**Zinc finger protein 568 (ZNF568), Homo sapiens**

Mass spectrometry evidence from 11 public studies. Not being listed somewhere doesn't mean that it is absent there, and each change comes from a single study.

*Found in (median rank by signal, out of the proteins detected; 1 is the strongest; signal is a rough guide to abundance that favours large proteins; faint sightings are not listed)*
SEM cells; rank 3000 of 8100 (1 study)
22Rv1 cells; rank 3100 of 5200 (1 study)
PNT1A cells; rank 3200 of 5300 (1 study)
T-REx-293 cells; rank 5500 of 8900 (1 study)
NCI-H660 cells; rank 6100 of 9500 (1 study)
Merkel cell carcinoma xenograft tumor (Homo sapiens with Mus musculus); rank 7000 of 11000 (1 study)

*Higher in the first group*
indisulam (24 h) vs DMSO, in human HCT116 cells: 1.6x (n=6)
doxycycline-induced AFG3L2 E408Q vs uninduced (DMSO), in human HEK cells with inducible His-tagged AFG3L2: 1.5x (n=5)
doxycycline-induced SPG7 E409Q vs uninduced (DMSO), in human HEK cells with inducible His-tagged SPG7: 1.7x (n=5)
IFN-γ (48 h) vs no IFN-γ, both with PTP4A1 siRNA, in human NCI-H1944 lung adenocarcinoma cells: 1.4x (n=3)

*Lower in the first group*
influenza A virus infection (18 h) vs mock, in human A549 cells: 2.6x (n=3)
iPSC 201B7 vs parental dermal fibroblasts, in human induced pluripotent stem cells 201B7 vs human dermal fibroblasts HDF1388 in culture: quantified only in Fibroblasts (n=3)

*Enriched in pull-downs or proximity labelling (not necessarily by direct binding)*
NS2A BioID vs negative control, in BioID proximity-labelled proteins from human T-REx HEK293 cells: quantified only in NS2A (n=3)